# Nsun4 – 5-methylcytosine rRNA methyltransferase NSUN4 in Cricetulus griseus

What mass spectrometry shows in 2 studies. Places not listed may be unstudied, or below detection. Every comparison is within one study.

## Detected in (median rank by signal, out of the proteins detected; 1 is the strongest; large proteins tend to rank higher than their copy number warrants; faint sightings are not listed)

* CHO-K1GS cells: #1500 of 4700 (1 study)
* CHO-K1 cells: #2200 of 5000 (2 studies, 2000 to 2400)

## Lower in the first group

* non-antibody-producing CHO-K1GS cells grown in shake-flask culture; stationary phase (168 h) vs exponential growth phase (96 h): 1.8× (n=4)